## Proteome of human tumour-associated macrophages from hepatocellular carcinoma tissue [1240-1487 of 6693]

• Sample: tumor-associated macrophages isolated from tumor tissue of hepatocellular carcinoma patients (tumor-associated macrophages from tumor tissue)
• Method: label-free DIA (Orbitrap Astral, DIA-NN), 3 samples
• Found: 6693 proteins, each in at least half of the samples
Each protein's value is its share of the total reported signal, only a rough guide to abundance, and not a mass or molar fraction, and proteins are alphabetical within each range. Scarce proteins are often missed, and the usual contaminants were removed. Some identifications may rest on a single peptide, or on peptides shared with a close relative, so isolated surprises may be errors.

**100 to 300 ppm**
• AARS2 Alanine--tRNA ligase, mitochondrial [Q5JTZ9]
• ACAT2 Acetyl-CoA acetyltransferase, cytosolic [Q9BWD1]
• ACOT13 Acyl-coenzyme A thioesterase 13 [Q9NPJ3]
• ACP2 Lysosomal acid phosphatase [P11117]
• ADRM1 Proteasomal ubiquitin receptor ADRM1 [Q16186]
• AK1 Adenylate kinase isoenzyme 1 [P00568]
• AK6 Adenylate kinase isoenzyme 6 [Q9Y3D8]
• ALDH1A2 Retinal dehydrogenase 2 [O94788]
• ALDOC Fructose-bisphosphate aldolase C [P09972]
• AP2B1 AP-2 complex subunit beta [P63010]
• APLP2 Amyloid beta precursor like protein 2 [Q06481]
• APOD Apolipoprotein D [P05090]
• ARHGAP21 Rho GTPase-activating protein 21 [Q5T5U3]
• ARPP19 cAMP-regulated phosphoprotein 19 [H3BMD8]
• ATIC Bifunctional purine biosynthesis protein ATIC [P31939]
• ATP5MF-PTCD1 ATP5MF-PTCD1 readthrough [G3V325]
• ATP6V1H V-type proton ATPase subunit H [Q9UI12]
• BAG2 BAG family molecular chaperone regulator 2 [O95816]
• BAK1 Bcl-2 homologous antagonist/killer [Q16611]
• BCAS2 Pre-mRNA-splicing factor SPF27 [O75934]
• CAMK2D Calcium/calmodulin-dependent protein kinase type II subunit delta [Q13557]
• CAPRIN1 Caprin-1 [Q14444]
• CHCHD7 Coiled-coil-helix-coiled-coil-helix domain-containing protein 7 [Q9BUK0]
• CMAS N-acylneuraminate cytidylyltransferase [Q8NFW8]
• CMC2 COX assembly mitochondrial protein 2 homolog [Q9NRP2]
• COA7 Cytochrome c oxidase assembly factor 7 [Q96BR5]
• COPB2 Coatomer subunit beta' [P35606]
• COQ9 Ubiquinone biosynthesis protein COQ9, mitochondrial [O75208]
• CPQ Carboxypeptidase Q [Q9Y646]
• CPSF1 Cleavage and polyadenylation specificity factor subunit 1 [Q10570]
• CPSF4 Cleavage and polyadenylation specificity factor subunit 4 [C9JEV9]
• CPSF7 Cleavage and polyadenylation specificity factor subunit 7 [Q8N684]
• CRELD2 Protein disulfide isomerase CRELD2 [Q6UXH1]
• CSNK2A1 Casein kinase II subunit alpha [P68400]
• DARS2 Aspartate--tRNA ligase, mitochondrial [Q6PI48]
• DBNL Drebrin-like protein [Q9UJU6]
• DCTN2 Dynactin subunit 2 [Q13561]
• DDB1 DNA damage-binding protein 1 [Q16531]
• DDX27 Probable ATP-dependent RNA helicase DDX27 [Q96GQ7]
• DNAJA1 DnaJ homolog subfamily A member 1 [P31689]
• DRAP1 DR1 associated protein 1 [E9PQX9]
• DYNLL2 Dynein light chain 2, cytoplasmic [Q96FJ2]
• EBNA1BP2 Probable rRNA-processing protein EBP2 [Q99848]
• EDF1 Endothelial differentiation-related factor 1 [O60869]
• EFTUD2 116 kDa U5 small nuclear ribonucleoprotein component [Q15029]
• EIF3B Eukaryotic translation initiation factor 3 subunit B [P55884]
• ESF1 ESF1 homolog [Q9H501]
• EVL Ena/VASP-like protein [Q9UI08]
• FBXO3 F-box only protein 3 [Q9UK99]
• FDPS Farnesyl pyrophosphate synthase [P14324]
• FTH1 Ferritin heavy chain [P02794]
• FTSJ3 pre-rRNA 2'-O-ribose RNA methyltransferase FTSJ3 [Q8IY81]
• FXR2 FMR1 autosomal homolog 2 [A0A994J7P9]
• GAR1 H/ACA ribonucleoprotein complex subunit 1 [Q9NY12]
• GLYR1 Cytokine-like nuclear factor N-PAC [Q49A26]
• GORASP2 Golgi reassembly-stacking protein 2 [Q9H8Y8]
• HARS1 Histidine--tRNA ligase, cytoplasmic [P12081]
• HECW1 E3 ubiquitin-protein ligase HECW1 [Q76N89]
• HLA-B HLA class I histocompatibility antigen, B alpha chain [P01889]
• HLA-C HLA class I histocompatibility antigen, C alpha chain [P10321]
• HSPA6 Heat shock 70 kDa protein 6 [P17066]
• IDH1 Isocitrate dehydrogenase [NADP] cytoplasmic [O75874]
• IMPDH2 Inosine-5'-monophosphate dehydrogenase 2 [P12268]
• INHBB Inhibin beta B chain [P09529]
• ISOC2 Isochorismatase domain-containing protein 2 [Q96AB3]
• IST1 IST1 homolog [P53990]
• ITGAV Integrin alpha-V [P06756]
• ITGB6 Integrin beta-6 [P18564]
• KGD4 Alpha-ketoglutarate dehydrogenase component 4 [P82909]
• LCP2 Lymphocyte cytosolic protein 2 [Q13094]
• LGALS3BP Galectin-3-binding protein [Q08380]
• LLPH Protein LLP homolog [Q9BRT6]
• LMAN1 Protein ERGIC-53 [P49257]
• LSM4 U6 snRNA-associated Sm-like protein LSm4 [Q9Y4Z0]
• LUC7L3 Luc7-like protein 3 [O95232]
• LYN Tyrosine-protein kinase Lyn [P07948]
• ME3 NADP-dependent malic enzyme, mitochondrial [Q16798]
• MICAL1 [F-actin]-monooxygenase MICAL1 [Q8TDZ2]
• MRPL15 Large ribosomal subunit protein uL15m [Q9P015]
• MRPL19 Large ribosomal subunit protein bL19m [P49406]
• MRPL22 Large ribosomal subunit protein uL22m [Q9NWU5]
• MRPL23 Large ribosomal subunit protein uL23m [Q16540]
• MRPL39 Large ribosomal subunit protein mL39 [Q9NYK5]
• MRPL40 Large ribosomal subunit protein mL40 [Q9NQ50]
• MRPL46 Large ribosomal subunit protein mL46 [Q9H2W6]
• MRPL50 Large ribosomal subunit protein mL50 [Q8N5N7]
• MT-ATP8 ATP synthase F(0) complex subunit 8 [P03928]
• MTX2 Metaxin-2 [O75431]
• MYH10 Myosin-10 [P35580]
• MYO18B Unconventional myosin-XVIIIb [Q8IUG5]
• NAMPT Nicotinamide phosphoribosyltransferase [P43490]
• NDUFA12 NADH dehydrogenase [ubiquinone] 1 alpha subcomplex subunit 12 [Q9UI09]
• NDUFAF2 NADH dehydrogenase [ubiquinone] 1 alpha subcomplex assembly factor 2 [Q8N183]
• NFYB Nuclear transcription factor Y subunit beta [P25208]
• NIT2 Omega-amidase NIT2 [Q9NQR4]
• NUMA1 Nuclear mitotic apparatus protein 1 [Q14980]
• PABPC4L Polyadenylate-binding protein 4-like [P0CB38]
• PAK2 Serine/threonine-protein kinase PAK 2 [Q13177]
• PCK2 Phosphoenolpyruvate carboxykinase [GTP], mitochondrial [Q16822]
• PDGFRB Platelet-derived growth factor receptor beta [P09619]
• PDIA5 Protein disulfide-isomerase A5 [Q14554]
• PFDN5 Prefoldin subunit 5 [Q99471]
• PGAM5 Serine/threonine-protein phosphatase PGAM5, mitochondrial [Q96HS1]
• PITRM1 Presequence protease, mitochondrial [Q5JRX3]
• PLEKHO2 Pleckstrin homology domain-containing family O member 2 [Q8TD55]
• POLR1B DNA-directed RNA polymerase I subunit RPA2 [Q9H9Y6]
• POLR2L DNA-directed RNA polymerases I, II, and III subunit RPABC5 [P62875]
• PPCS Phosphopantothenate--cysteine ligase [Q9HAB8]
• PRXL2B Prostamide/prostaglandin F synthase [Q8TBF2]
• PTPN12 Tyrosine-protein phosphatase non-receptor type 12 [Q05209]
• PYCR2 Pyrroline-5-carboxylate reductase 2 [Q96C36]
• RAB5C Ras-related protein Rab-5C [P51148]
• RAB6A Ras-related protein Rab-6A [P20340]
• RAP1B Ras-related protein Rap-1b [P61224]
• RBM12B RNA-binding protein 12B [Q8IXT5]
• RCC1L RCC1-like G exchanging factor-like protein [Q96I51]
• RCC2 Protein RCC2 [Q9P258]
• RECQL ATP-dependent DNA helicase Q1 [P46063]
• RGCC Regulator of cell cycle RGCC [Q9H4X1]
• RPL10 Large ribosomal subunit protein uL16 [P27635]
• RPL15 Large ribosomal subunit protein eL15 [P61313]
• RPL18 Large ribosomal subunit protein eL18 [Q07020]
• RPL18A Large ribosomal subunit protein eL20 [Q02543]
• RPL39 Large ribosomal subunit protein eL39 [P62891]
• RPS10P5 Putative ribosomal protein eS10-like [Q9NQ39]
• SERPINF2 Alpha-2-antiplasmin [P08697]
• SLC14A2 Urea transporter 2 [Q15849]
• SLC25A22 Mitochondrial glutamate carrier 1 [Q9H936]
• SMAP Small acidic protein [O00193]
• SMARCA5 SWI/SNF-related matrix-associated actin-dependent regulator of chromatin subfamily A member 5 [O60264]
• SMARCC2 SWI/SNF related, matrix associated, actin dependent regulator of chromatin subfamily c member 2 [F8VXC8]
• SMARCE1 SWI/SNF-related matrix-associated actin-dependent regulator of chromatin subfamily E member 1 [Q969G3]
• SMU1 WD40 repeat-containing protein SMU1 [Q2TAY7]
• SNX5 Sorting nexin-5 [Q9Y5X3]
• SRRM1 Serine/arginine repetitive matrix protein 1 [Q8IYB3]
• SRSF4 Serine/arginine-rich splicing factor 4 [Q08170]
• STOM Stomatin [P27105]
• STPG3 Protein STPG3 [Q8N7X2]
• SUGT1 Protein SGT1 homolog [Q9Y2Z0]
• SURF4 Surfeit locus protein 4 [O15260]
• TAPBP Tapasin [O15533]
• TF Serotransferrin [P02787]
• THOC7 THO complex subunit 7 [Q6I9Y2]
• TIAL1 Nucleolysin TIAR [Q01085]
• TIMP2 Metalloproteinase inhibitor 2 [P16035]
• TIMP3 Metalloproteinase inhibitor 3 [P35625]
• TMLHE Trimethyllysine dioxygenase, mitochondrial [Q9NVH6]
• TOP2B DNA topoisomerase 2 [E9PCY5]
• TRA2A Transformer-2 protein homolog alpha [Q13595]
• TRIP10 Cdc42-interacting protein 4 [Q15642]
• TRIP11 Thyroid receptor-interacting protein 11 [Q15643]
• TWF2 Twinfilin-2 [Q6IBS0]
• UBASH3A Ubiquitin-associated and SH3 domain-containing protein A [P57075]
• UBE2V2 Ubiquitin-conjugating enzyme E2 variant 2 [Q15819]
• UTP14A U3 small nucleolar RNA-associated protein 14 homolog A [Q9BVJ6]
• VAT1 Synaptic vesicle membrane protein VAT-1 homolog [Q99536]
• VPS29 Vacuolar protein sorting-associated protein 29 [Q9UBQ0]
• WARS1 Tryptophan--tRNA ligase, cytoplasmic [P23381]
• WTAP Pre-mRNA-splicing regulator WTAP [Q15007]
• YLPM1 YLP motif-containing protein 1 [P49750]
• ZFR Zinc finger RNA-binding protein [Q96KR1]

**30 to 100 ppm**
• ABCB1 ATP-dependent translocase ABCB1 [P08183]
• ABI1 Abl interactor 1 [Q8IZP0]
• AHSA1 Activator of 90 kDa heat shock protein ATPase homolog 1 [O95433]
• AKR7A2 Aflatoxin B1 aldehyde reductase member 2 [O43488]
• ANK2 Ankyrin 2 [H0Y933]
• ARHGAP1 Rho GTPase-activating protein 1 [Q07960]
• ARPC4-TTLL3 ARPC4-TTLL3 readthrough [H7C0A3]
• ATP13A2 ATPase cation transporting 13A2 [H0Y8V5]
• ATP2A2 Sarcoplasmic/endoplasmic reticulum calcium ATPase 2 [P16615]
• AUH Methylglutaconyl-CoA hydratase, mitochondrial [Q13825]
• BDH1 D-beta-hydroxybutyrate dehydrogenase, mitochondrial [Q02338]
• BOLA3 BolA-like protein 3 [Q53S33]
• BTF3L4 Transcription factor BTF3 homolog 4 [Q96K17]
• CCDC12 Coiled-coil domain-containing protein 12 [Q8WUD4]
• CCL4 C-C motif chemokine 4 [P13236]
• CEBPB CCAAT/enhancer-binding protein beta [P17676]
• CIC Protein capicua homolog [Q96RK0]
• CLPX ATP-dependent clpX-like chaperone, mitochondrial [O76031]
• COA4 Cytochrome c oxidase assembly factor 4 homolog, mitochondrial [Q9NYJ1]
• CTNND1 Catenin delta-1 [O60716]
• DARS1 Aspartate--tRNA ligase, cytoplasmic [P14868]
• DCPS m7GpppX diphosphatase [Q96C86]
• DDX18 ATP-dependent RNA helicase DDX18 [Q9NVP1]
• DDX52 Probable ATP-dependent RNA helicase DDX52 [Q9Y2R4]
• DPM1 Dolichol-phosphate mannosyltransferase subunit 1 [O60762]
• DYNLRB1 Dynein light chain roadblock-type 1 [Q9NP97]
• EIF2S1 Eukaryotic translation initiation factor 2 subunit 1 [P05198]
• EIF3E Eukaryotic translation initiation factor 3 subunit E [A0A7I2V3S3]
• EIF5 Eukaryotic translation initiation factor 5 [P55010]
• ENPP4 Bis(5'-adenosyl)-triphosphatase ENPP4 [Q9Y6X5]
• ERAP1 Endoplasmic reticulum aminopeptidase 1 [Q9NZ08]
• GNAI2 Guanine nucleotide-binding protein G(i) subunit alpha-2 [P04899]
• IFI16 Gamma-interferon-inducible protein 16 [Q16666]
• IMPDH Inosine-5'-monophosphate dehydrogenase [A0A994J749]
• ITIH3 Inter-alpha-trypsin inhibitor heavy chain H3 [A0A994J439]
• JUND Transcription factor JunD [P17535]
• KCNAB2 Voltage-gated potassium channel subunit beta-2 [Q13303]
• LTA4H Leukotriene A-4 hydrolase [P09960]
• MBP Myelin basic protein [P02686]
• MPHOSPH10 U3 small nucleolar ribonucleoprotein protein MPP10 [O00566]
• MRPL11 Large ribosomal subunit protein uL11m [Q9Y3B7]
• MRPL24 Large ribosomal subunit protein uL24m [Q96A35]
• MRPL49 Large ribosomal subunit protein mL49 [Q13405]
• MTHFD1 C-1-tetrahydrofolate synthase, cytoplasmic [A0A8V8TL46]
• MYL6B Myosin light chain 6B [P14649]
• NARS1 Asparagine--tRNA ligase, cytoplasmic [O43776]
• NIFK MKI67 FHA domain-interacting nucleolar phosphoprotein [Q9BYG3]
• NRAS GTPase NRas [P01111]
• NSUN2 RNA cytosine C(5)-methyltransferase NSUN2 [Q08J23]
• NUP214 Nuclear pore complex protein Nup214 [P35658]
• OLA1 Obg-like ATPase 1 [Q9NTK5]
• OSTF1 Osteoclast-stimulating factor 1 [Q92882]
• P3H2 Prolyl 3-hydroxylase 2 [Q8IVL5]
• PCNP PEST proteolytic signal-containing nuclear protein [Q8WW12]
• PEF1 Peflin [Q9UBV8]
• PFDN2 Prefoldin subunit 2 [Q9UHV9]
• PLA2G15 Lysosomal phospholipase A and acyltransferase [Q8NCC3]
• PODNL1 Podocan like 1 [K7EPI2]
• PSMC1 26S proteasome regulatory subunit 4 [P62191]
• PTPN1 Tyrosine-protein phosphatase non-receptor type 1 [P18031]
• RAB14 Ras-related protein Rab-14 [P61106]
• RAB1A Ras-related protein Rab-1A [P62820]
• RANBP2 E3 SUMO-protein ligase RanBP2 [P49792]
• RBM12 RNA-binding protein 12 [Q9NTZ6]
• RBM19 Probable RNA-binding protein 19 [Q9Y4C8]
• RPL19 Large ribosomal subunit protein eL19 [P84098]
• RRP1B Ribosomal RNA processing protein 1 homolog B [Q14684]
• RTN4IP1 NAD(P)H oxidoreductase RTN4IP1, mitochondrial [Q8WWV3]
• SCFD1 Sec1 family domain-containing protein 1 [Q8WVM8]
• SLC25A1 Tricarboxylate transport protein, mitochondrial [P53007]
• SPN Leukosialin [P16150]
• STK10 Serine/threonine-protein kinase 10 [O94804]
• SUPT4H1 Transcription elongation factor SPT4 [P63272]
• THTPA Thiamine-triphosphatase [Q9BU02]
• TOM1L2 TOM1-like protein 2 [Q6ZVM7]
• TOMM5 Mitochondrial import receptor subunit TOM5 homolog [Q8N4H5]
• TSFM Elongation factor Ts, mitochondrial [P43897]
• TST Thiosulfate sulfurtransferase [Q16762]
• U2AF1 Splicing factor U2AF 35 kDa subunit [Q01081]
• UFD1 Ubiquitin recognition factor in ER-associated degradation protein 1 [Q92890]
• USP7 Ubiquitin carboxyl-terminal hydrolase 7 [Q93009]
• VAMP8 Vesicle-associated membrane protein 8 [Q9BV40]
• WIPF2 WAS/WASL-interacting protein family member 2 [Q8TF74]
• YARS1 Tyrosine--tRNA ligase, cytoplasmic [P54577]
• YARS2 Tyrosine--tRNA ligase, mitochondrial [Q9Y2Z4]
• YWHAH 14-3-3 protein eta [Q04917]
• ZNF326 DBIRD complex subunit ZNF326 [Q5BKZ1]